## ACT2 – Actin-2, Arabidopsis thaliana [Q96292]

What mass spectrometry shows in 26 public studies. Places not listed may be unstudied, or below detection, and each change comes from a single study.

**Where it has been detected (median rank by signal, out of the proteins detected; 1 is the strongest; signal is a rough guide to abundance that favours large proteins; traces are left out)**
whole plant — rank 160 of 4900 (3 studies, 48 to 560)
shoot — rank 150 of 3700 (3 studies, 60 to 3200)
seedling (Arabidopsis thaliana with Actinacidiphila cocklensis) — rank 140 of 2400 (1 study)
rosette — rank 140 of 2500 (3 studies, 32 to 540)
seedling (Arabidopsis thaliana with Actinacidiphila bryophytorum) — rank 160 of 2400 (1 study)
leaf — rank 190 of 2900 (6 studies, 73 to 1800)
embryo — rank 410 of 1900 (1 study)
leaf trichomes — rank 400 of 940 (1 study)

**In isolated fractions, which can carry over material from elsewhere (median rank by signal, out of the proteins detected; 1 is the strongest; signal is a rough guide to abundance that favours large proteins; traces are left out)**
root, plasma membrane — rank 120 of 4800 (1 study)
cultured cells, clathrin-coated vesicles — rank 200 of 3400 (1 study)
cotyledon, soluble fraction — rank 160 of 1800 (1 study)
hypocotyl, cytosol — rank 210 of 2900 (1 study)
leaf, membranes — rank 200 of 2600 (1 study)
leaf, apoplastic fluid — rank 370 of 1300 (1 study)

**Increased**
Arabidopsis thaliana plants | nitrogen starvation vs control with nitrogen, in atg7 knockout | 1.5x (n=4)
Arabidopsis thaliana plants | nitrogen starvation vs control with nitrogen, in atg8 nine-gene mutant | 1.6x (n=4)

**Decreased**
whole seedlings of Arabidopsis thaliana Col-0 grown 3 days in the dark | 48 h white light vs 0 h (etiolated) | 9x (n=3)
whole seedlings of Arabidopsis thaliana Col-0 grown 3 days in the dark | 72 h white light vs 0 h (etiolated) | 9.8x (n=3)
whole seedlings of Arabidopsis thaliana Col-0 grown 3 days in the dark | 96 h white light vs 0 h (etiolated) | 3.5x (n=3)
Arabidopsis thaliana plants | carbon starvation vs control with carbon, in atg8 nine-gene mutant | 1.5x (n=4)

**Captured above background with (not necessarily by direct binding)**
anti-GFP pull-downs from leaves of adult Arabidopsis thaliana plants inoculated with Pseudomonas syringae pv. tomato DC3000 (HopZ1a) | YFP-RH3 pull-down vs untransformed control, Pst DC3000 (HopZ1a) inoculated | 3.7x (n=3)

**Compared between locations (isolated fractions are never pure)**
Arabidopsis thaliana | purified trichomes vs trichome-depleted leaf | quantified only in Purified trichomes (n=4)

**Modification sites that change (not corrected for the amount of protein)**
K193 ubiquitination (K-ε-GG) (Q96292): 10-day-old Arabidopsis thaliana seedlings | dexamethasone (10 µM, 6 h, VND7 induction) vs mock, in VND7-VP16-GR line | 1.7x lower (n=4)
K52 ubiquitination (K-ε-GG) (Q96292): 10-day-old Arabidopsis thaliana seedlings | dexamethasone (10 µM, 6 h, VND7 induction) vs mock, in VND7-VP16-GR line | 1.8x lower (n=4)
K63 ubiquitination (K-ε-GG) (Q96292): 10-day-old Arabidopsis thaliana seedlings | dexamethasone (10 µM, 6 h, VND7 induction) vs mock, in VND7-VP16-GR line | 1.5x lower (n=4)